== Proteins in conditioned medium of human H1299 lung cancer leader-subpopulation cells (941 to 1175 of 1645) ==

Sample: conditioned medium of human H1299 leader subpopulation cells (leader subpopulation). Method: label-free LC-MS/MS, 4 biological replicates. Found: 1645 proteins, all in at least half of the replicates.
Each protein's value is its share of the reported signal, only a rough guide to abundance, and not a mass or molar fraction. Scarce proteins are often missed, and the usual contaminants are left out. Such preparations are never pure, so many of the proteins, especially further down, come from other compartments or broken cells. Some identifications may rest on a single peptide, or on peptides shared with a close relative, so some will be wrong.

gene name	name	share (ppm)	known location
PCDHGA3	Protocadherin gamma-A3	110	cell membrane
AP2B1	AP-2 complex subunit beta	110	cell membrane and membrane
MAP1B	Microtubule-associated protein 1B	110	cytoplasm and cytoskeleton
HBS1L	HBS1-like protein	110	cytoplasm
PIR	Pirin	110	nucleus and cytoplasm
CTSC	Dipeptidyl peptidase 1	110	lysosome
ANP32E	Acidic leucine-rich nuclear phosphoprotein 32 family member E	110	cytoplasm and nucleus
CD40	Tumor necrosis factor receptor superfamily member 5	110	cell membrane and secreted
SNRNP70	U1 small nuclear ribonucleoprotein 70 kDa	110	nucleus and nucleoplasm
PRDX3	Thioredoxin-dependent peroxide reductase, mitochondrial	110	mitochondrion and cytoplasm
EHD1	EH domain-containing protein 1	110	recycling endosome membrane and early endosome membrane
AP1S1	AP-1 complex subunit sigma-1A	110	Golgi and cytoplasmic vesicle membrane
RAB1A	Ras-related protein Rab-1A	100	Golgi and endoplasmic reticulum
ULBP2	UL16-binding protein 2	100	cell membrane and endoplasmic reticulum
IL6ST	Interleukin-6 receptor subunit beta	100	cell membrane and secreted
SRRM2	Serine/arginine repetitive matrix protein 2	100	nucleus
PDCL3	Phosducin-like protein 3	100	cytoplasm and perinuclear region
PFDN1	Prefoldin subunit 1	100	
EPHA2	Ephrin type-A receptor 2	100	cell membrane and cell projection
KPNA2	Importin subunit alpha-1	100	cytoplasm and nucleus
GOLIM4	Golgi integral membrane protein 4	100	Golgi and endosome membrane
MAPK1	Mitogen-activated protein kinase 1	100	cytoplasm and cytoskeleton
DPP9	Dipeptidyl peptidase 9	100	cytoplasm and cytosol
THOP1	Thimet oligopeptidase	100	cytoplasm
CDCP1	CUB domain-containing protein 1	100	cell membrane and secreted
PPP3R1	Calcineurin subunit B type 1	100	cytoplasm and cytosol
FH	Fumarate hydratase, mitochondrial	100	mitochondrion and cytoplasm
CLTB	Clathrin light chain B	100	cytoplasmic vesicle membrane and membrane
SNRPD1	Small nuclear ribonucleoprotein Sm D1	100	cytoplasm and cytosol
SRRM1	Serine/arginine repetitive matrix protein 1	100	nucleus
NECTIN2	Nectin-2	100	cell membrane
MCM6	DNA replication licensing factor MCM6	100	nucleus and chromosome
MYEF2	Myelin expression factor 2	100	nucleus
RRBP1	Ribosome-binding protein 1	100	endoplasmic reticulum
COPS2	COP9 signalosome complex subunit 2	100	cytoplasm and nucleus
RPL18A	Large ribosomal subunit protein eL20	99	cytoplasm
ADSS2	Adenylosuccinate synthetase isozyme 2	99	cytoplasm and mitochondrion
TSN	Translin	98	cytoplasm and nucleus
SMARCC2	SWI/SNF complex subunit SMARCC2	98	nucleus
GSR	Glutathione reductase, mitochondrial	98	mitochondrion and cytoplasm
DHX15	ATP-dependent RNA helicase DHX15	98	nucleus and nucleolus
RCC1	Regulator of chromosome condensation	98	nucleus and chromosome
TRIM25	E3 ubiquitin/ISG15 ligase TRIM25	97	cytoplasm and stress granule
COL5A1	Collagen alpha-1(V) chain	97	secreted and extracellular space
RAB11B/RAB11A	Ras-related protein Rab-11B	97	recycling endosome membrane and cytoplasmic vesicle
OR2T29	Olfactory receptor 2T29	97	cell membrane
GCLM	Glutamate--cysteine ligase regulatory subunit	97	
TAX1BP3	Tax1-binding protein 3	97	cytoplasm and nucleus
PLBD1	Phospholipase B-like 1	97	lysosome
CD99L2	CD99 antigen-like protein 2	97	cell membrane and cell junction
SERPINI1	Neuroserpin	97	secreted and cytoplasmic vesicle
GFPT1	Glutamine--fructose-6-phosphate aminotransferase [isomerizing] 1	97	
AIFM1	Apoptosis-inducing factor 1, mitochondrial	97	mitochondrion and cytoplasm
SBDS	Ribosome maturation protein SBDS	97	cytoplasm and nucleus
MAP2K2	Dual specificity mitogen-activated protein kinase kinase 2	97	cytoplasm and membrane
ERP29	Endoplasmic reticulum resident protein 29	97	endoplasmic reticulum and melanosome
RSF1	Remodeling and spacing factor 1	96	nucleus
FXR1	RNA-binding protein FXR1	96	cytoplasm and cytoplasmic ribonucleoprotein granule
PSMF1	Proteasome inhibitor PI31 subunit	96	cytoplasm and endoplasmic reticulum
PPP5C	Serine/threonine-protein phosphatase 5	96	nucleus and cytoplasm
MYO1C	Unconventional myosin-Ic	96	cytoplasm and nucleus
UBQLN2	Ubiquilin-2	96	cytoplasm and nucleus
PNN	Pinin	96	nucleus and cell junction
VWA1	von Willebrand factor A domain-containing protein 1	95	secreted and extracellular space
ALDH9A1	4-trimethylaminobutyraldehyde dehydrogenase	95	cytoplasm and cytosol
ITM2B	Integral membrane protein 2B	95	Golgi and cell membrane
NUP62	Nuclear pore glycoprotein p62	95	nucleus and nuclear pore complex
MVD	Diphosphomevalonate decarboxylase	94	cytoplasm
UBAP2L	Ubiquitin-associated protein 2-like	94	nucleus and chromosome
PAWR	PRKC apoptosis WT1 regulator protein	94	cytoplasm and nucleus
EDF1	Endothelial differentiation-related factor 1	94	cytoplasm and nucleus
ATXN2L	Ataxin-2-like protein	94	membrane and cytoplasm
SRSF9	Serine/arginine-rich splicing factor 9	94	nucleus
SMAP	Small acidic protein	94	
JAG1	Protein jagged-1	93	membrane and cell membrane
PCOLCE2	Procollagen C-endopeptidase enhancer 2	93	secreted
BAG6	Large proline-rich protein BAG6	93	cytoplasm and cytosol
QPCT	Glutaminyl-peptide cyclotransferase	93	secreted
JPT2	Jupiter microtubule associated homolog 2	93	cytoplasm and nucleus
NSUN2	RNA cytosine C(5)-methyltransferase NSUN2	92	nucleus and nucleolus
EIF3L	Eukaryotic translation initiation factor 3 subunit L	92	cytoplasm
COPE	Coatomer subunit epsilon	92	cytoplasm and Golgi
PPP1R12A	Protein phosphatase 1 regulatory subunit 12A	92	cytoplasm and cytoskeleton
VAPA	Vesicle-associated membrane protein-associated protein A	92	endoplasmic reticulum and cell membrane
OSBP	Oxysterol-binding protein 1	92	cytoplasm and cytosol
ACTL6A	Actin-like protein 6A	92	nucleus
CRYZ	Quinone oxidoreductase	91	cytoplasm
SRSF7	Serine/arginine-rich splicing factor 7	91	nucleus and cytoplasm
JPT1	Jupiter microtubule associated homolog 1	91	nucleus and cytoplasm
AIP	AH receptor-interacting protein	91	cytoplasm
PDLIM5	PDZ and LIM domain protein 5	91	postsynaptic density and presynapse
CAPN2	Calpain-2 catalytic subunit	91	cytoplasm and cell membrane
RPA1	Replication protein A 70 kDa DNA-binding subunit	91	nucleus and pml body
CEP43	Centrosomal protein 43	90	cytoplasm and cytoskeleton
RPL30	Large ribosomal subunit protein eL30	90	cytoplasm
TES	Testin	90	cytoplasm and cell junction
SNX12	Sorting nexin-12	90	membrane
RPL19	Large ribosomal subunit protein eL19	90	cytoplasm
RPS16	Small ribosomal subunit protein uS9	89	cytoplasm and nucleus
NAPA	Alpha-soluble NSF attachment protein	89	cell membrane
PYGL	Glycogen phosphorylase, liver form	89	cytoplasm and cytosol
SNX3	Sorting nexin-3	89	early endosome and cytoplasmic vesicle
DYNC1LI1	Cytoplasmic dynein 1 light intermediate chain 1	89	cytoplasm and chromosome
SUPT5H	Transcription elongation factor SPT5	89	nucleus
ACP1	Low molecular weight phosphotyrosine protein phosphatase	89	cytoplasm
PPP1R11	E3 ubiquitin-protein ligase PPP1R11	89	
CBFB	Core-binding factor subunit beta	88	nucleus
ADNP	Activity-dependent neuroprotector homeobox protein	88	nucleus and chromosome
LYAR	Cell growth-regulating nucleolar protein	88	nucleus and nucleolus
USO1	General vesicular transport factor p115	88	cytoplasm and cytosol
IGFBPL1	Insulin-like growth factor-binding protein-like 1	88	secreted
UBQLN4	Ubiquilin-4	88	nucleus and cytoplasm
DNAJC9	DnaJ homolog subfamily C member 9	88	nucleus and cytoplasm
SORD	Sorbitol dehydrogenase	88	mitochondrion and cell projection
PQBP1	Polyglutamine-binding protein 1	88	nucleus and cytoplasmic granule
ACYP1	Acylphosphatase-1	88	
PROCR	Endothelial protein C receptor	88	membrane
YTHDF3	YTH domain-containing family protein 3	88	cytoplasm and cytosol
TOP2A	DNA topoisomerase 2-alpha	88	cytoplasm and nucleus
TMOD3	Tropomodulin-3	87	cytoplasm and cytoskeleton
HP1BP3	Heterochromatin protein 1-binding protein 3	87	nucleus and chromosome
LARP1	La-related protein 1	87	cytoplasm and cytoplasmic granule
PPP4C	Serine/threonine-protein phosphatase 4 catalytic subunit	87	cytoplasm and nucleus
LSM1	U6 snRNA-associated Sm-like protein LSm1	87	cytoplasm and p-body
COX17	Cytochrome c oxidase copper chaperone	86	mitochondrion and cytoplasm
CSDE1	Cold shock domain-containing protein E1	86	cytoplasm and stress granule
FUCA1	Tissue alpha-L-fucosidase	86	lysosome
BAIAP2L1	BAR/IMD domain-containing adapter protein 2-like 1	86	cytoplasm and cytoskeleton
GNB1	Guanine nucleotide-binding protein G(I)/G(S)/G(T) subunit beta-1	86	
RPL8	Large ribosomal subunit protein uL2	86	cytoplasm
VAPB	Vesicle-associated membrane protein-associated protein B/C	86	endoplasmic reticulum
CUL3	Cullin-3	86	nucleus and Golgi
NAXE	NAD(P)H-hydrate epimerase	85	mitochondrion and secreted
BLVRA	Biliverdin reductase A	85	cytoplasm and cytosol
HEBP1	Heme-binding protein 1	85	cytoplasm
LAMP1	Lysosome-associated membrane glycoprotein 1	85	lysosome and endosome membrane
NDRG3	Protein NDRG3	85	
EIF4G2	Eukaryotic translation initiation factor 4 gamma 2	85	
ENY2	Transcription and mRNA export factor ENY2	85	nucleus and nucleoplasm
DKC1	H/ACA ribonucleoprotein complex subunit DKC1	85	nucleus and nucleolus
UBLCP1	Ubiquitin-like domain-containing CTD phosphatase 1	85	nucleus
NRP1	Neuropilin-1	85	secreted and mitochondrion
RPA3	Replication protein A 14 kDa subunit	85	nucleus
CTPS1	CTP synthase 1	85	cytoplasm and cytosol
CAP2	Adenylyl cyclase-associated protein 2	84	cell membrane
RIOK1	Serine/threonine-protein kinase RIO1	84	cytoplasm and cytosol
PPIL3	Peptidyl-prolyl cis-trans isomerase-like 3	84	
MPZL1	Myelin protein zero-like protein 1	84	membrane
MANF	Mesencephalic astrocyte-derived neurotrophic factor	84	secreted and endoplasmic reticulum
CTSL	Procathepsin L	84	lysosome and apical cell membrane
ZRANB2	Zinc finger Ran-binding domain-containing protein 2	84	nucleus
RPL23	Large ribosomal subunit protein uL14	83	cytoplasm
LSM3	U6 snRNA-associated Sm-like protein LSm3	83	nucleus
PAFAH1B3	Platelet-activating factor acetylhydrolase IB subunit alpha1	83	cytoplasm
BUB3	Mitotic checkpoint protein BUB3	83	nucleus and chromosome
DCTN2	Dynactin subunit 2	83	cytoplasm and cytoskeleton
PTPN11	Tyrosine-protein phosphatase non-receptor type 11	83	cytoplasm and nucleus
AKR1A1	Aldo-keto reductase family 1 member A1	83	cytoplasm and cytosol
EIF3F	Eukaryotic translation initiation factor 3 subunit F	83	cytoplasm
UBE2B	Ubiquitin-conjugating enzyme E2 B	83	cell membrane and nucleus
INA	Alpha-internexin	83	
PIN1	Peptidyl-prolyl cis-trans isomerase NIMA-interacting 1	83	nucleus and cytoplasm
COPS7A	COP9 signalosome complex subunit 7a	83	cytoplasm and nucleus
COPS4	COP9 signalosome complex subunit 4	83	cytoplasm and nucleus
NTN1	Netrin-1	82	secreted and cytoplasm
KPNA6	Importin subunit alpha-7	82	
CCDC124	Coiled-coil domain-containing protein 124	82	cytoplasm and cytoskeleton
H1-3	Histone H1.3	82	nucleus and chromosome
PPP1R14B	Protein phosphatase 1 regulatory subunit 14B	82	cytoplasm
NID2	Nidogen-2	82	secreted and extracellular space
ACIN1	Apoptotic chromatin condensation inducer in the nucleus	82	nucleus and nucleoplasm
RPRD1B	Regulation of nuclear pre-mRNA domain-containing protein 1B	82	nucleus
NECTIN3	Nectin-3	82	cell membrane and postsynaptic cell membrane
DTD1	D-aminoacyl-tRNA deacylase 1	82	nucleus and cytoplasm
PCNP	PEST proteolytic signal-containing nuclear protein	82	nucleus
CORO1C	Coronin-1C	82	cell membrane and cell projection
PSME3	Proteasome activator complex subunit 3	82	nucleus and cytoplasm
UBE2A	Ubiquitin-conjugating enzyme E2 A	82	late endosome and lysosome
CD2AP	CD2-associated protein	81	cytoplasm and cytoskeleton
CCAR2	Cell cycle and apoptosis regulator protein 2	81	nucleus and cytoplasm
CORO1B	Coronin-1B	81	cytoplasm and cytoskeleton
ARCN1	Coatomer subunit delta	81	cytoplasm and Golgi
PEA15	Astrocytic phosphoprotein PEA-15	80	cytoplasm
BAG2	BAG family molecular chaperone regulator 2	80	
FTSJ3	pre-rRNA 2'-O-ribose RNA methyltransferase FTSJ3	80	nucleus and nucleolus
CPSF6	Cleavage and polyadenylation specificity factor subunit 6	80	nucleus and nucleoplasm
TXNDC12	Thioredoxin domain-containing protein 12	79	endoplasmic reticulum
DNASE2	Deoxyribonuclease-2-alpha	79	lysosome
CBR1	Carbonyl reductase [NADPH] 1	79	cytoplasm
RPS26	Small ribosomal subunit protein eS26	79	cytoplasm and cytosol
BZW2	eIF5-mimic protein 1	79	cytoplasm
NSF	Vesicle-fusing ATPase	79	cytoplasm
ROBO1	Roundabout homolog 1	79	cell membrane and cell projection
NOP56	Nucleolar protein 56	79	nucleus and nucleolus
MAGED2	Melanoma-associated antigen D2	79	
PSMB9	Proteasome subunit beta type-9	79	cytoplasm and nucleus
TIAL1	Nucleolysin TIAR	79	nucleus and cytoplasm
CAB39	Calcium-binding protein 39	78	cytoplasm
SNRNP200	U5 small nuclear ribonucleoprotein 200 kDa helicase	78	nucleus
SLIT3	Slit homolog 3 protein	78	secreted
HTRA1	Serine protease HTRA1	78	cell membrane and secreted
ATP6V1A	V-type proton ATPase catalytic subunit A	78	cytoplasm and cytosol
VTA1	Vacuolar protein sorting-associated protein VTA1 homolog	77	cytoplasm and endosome membrane
TPP2	Tripeptidyl-peptidase 2	77	cytoplasm and nucleus
MELTF	Melanotransferrin	77	cell membrane
NIT2	Omega-amidase NIT2	77	cytoplasm
ZNF207	BUB3-interacting and GLEBS motif-containing protein ZNF207	77	nucleus and chromosome
MYL1/MYL3	Myosin light chain 1/3, skeletal muscle isoform	77	
PRCP	Lysosomal Pro-X carboxypeptidase	77	lysosome
PACSIN2	Protein kinase C and casein kinase substrate in neurons protein 2	77	cytoplasm and cytoskeleton
ADISSP	Adipose-secreted signaling protein	77	secreted
SRA1	Steroid receptor RNA activator 1	77	nucleus and cytoplasm
SNRPN/SNRPB	Small nuclear ribonucleoprotein-associated protein N	77	nucleus
RPL27	Large ribosomal subunit protein eL27	76	cytoplasm and cytosol
PRPSAP2/PRPSAP1	Phosphoribosyl pyrophosphate synthase-associated protein 2	76	
ERRFI1	ERBB receptor feedback inhibitor 1	76	cytoplasm and cell membrane
MGAT5	Alpha-1,6-mannosylglycoprotein 6-beta-N-acetylglucosaminyltransferase A	76	Golgi and secreted
KHDRBS1	KH domain-containing, RNA-binding, signal transduction-associated protein 1	76	nucleus and cytoplasm
SEC13	Protein SEC13 homolog	76	cytoplasmic vesicle and copii-coated vesicle membrane
CSNK2A1/CSNK2A3	Casein kinase II subunit alpha	76	nucleus
GPS1	COP9 signalosome complex subunit 1	76	cytoplasm and nucleus
ZNF326	DBIRD complex subunit ZNF326	76	nucleus
LAGE3	EKC/KEOPS complex subunit LAGE3	75	cytoplasm and nucleus
MERTK	Tyrosine-protein kinase Mer	75	cell membrane
PSMD11	26S proteasome non-ATPase regulatory subunit 11	75	nucleus and cytoplasm
SF3A2	Splicing factor 3A subunit 2	74	nucleus
MBTPS1	Membrane-bound transcription factor site-1 protease	74	endoplasmic reticulum and Golgi
ABCE1	ATP-binding cassette sub-family E member 1	74	cytoplasm and mitochondrion
LANCL1	Glutathione S-transferase LANCL1	74	cytoplasm and cell membrane
RIDA	2-iminobutanoate/2-iminopropanoate deaminase	74	cytoplasm and nucleus
SLK	STE20-like serine/threonine-protein kinase	74	cytoplasm
PLS1	Plastin-1	74	cytoplasm and cell projection
NRDC	Nardilysin	74	mitochondrion and cell projection
DBNL	Drebrin-like protein	74	cytoplasm and cytoskeleton
GYG1	Glycogenin-1	73	cytoplasm and nucleus